## Effect of the sgo1-2A motif mutation on proteins co-purifying with FLAG-tagged Sgo1 from mitotically arrested Saccharomyces cerevisiae

Sgo1 recruits condensin to yeast pericentromeres through a short conserved motif, CR1, in its C-terminal region, which inserts into a pocket on the condensin subunit Ycg1. In the sgo1-2A strain, two conserved CR1 residues are replaced by alanine at the endogenous locus. Tagged Sgo1 was immunoprecipitated with anti-FLAG beads from mutant and wild-type cells arrested in mitosis with benomyl, and the co-purifying proteins were compared.

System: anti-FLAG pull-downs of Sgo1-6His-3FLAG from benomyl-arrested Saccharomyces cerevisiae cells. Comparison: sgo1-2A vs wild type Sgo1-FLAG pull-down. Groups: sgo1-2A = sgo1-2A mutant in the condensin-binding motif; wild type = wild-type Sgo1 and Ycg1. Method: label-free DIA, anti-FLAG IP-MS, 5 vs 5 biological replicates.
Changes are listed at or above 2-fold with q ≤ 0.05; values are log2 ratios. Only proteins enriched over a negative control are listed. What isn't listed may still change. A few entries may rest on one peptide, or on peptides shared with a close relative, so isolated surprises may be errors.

Of 3280 proteins compared, none was higher and 5 lower in “sgo1-2A” than in “wild type”.

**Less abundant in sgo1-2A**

| gene name | log2 ratio | consistent replicates |
| --- | --- | --- |
| BRN1 | -3.5 | 5/5 |
| SMC4 | -3.5 | 5/5 |
| SMC2 | -3.0 | 5/5 |
| YCG1 | -3.0 | 5/5 |
| YCS4 | -2.6 | 4/4 |

The proteins that fell with the mutant bait were the five condensin subunits (Brn1, Smc4, Smc2, Ycg1 and Ycs4). This indicates that the CR1 motif is needed for Sgo1 to bind condensin. Kinetochore proteins and PP2A, which also co-purify with Sgo1, did not pass as changed.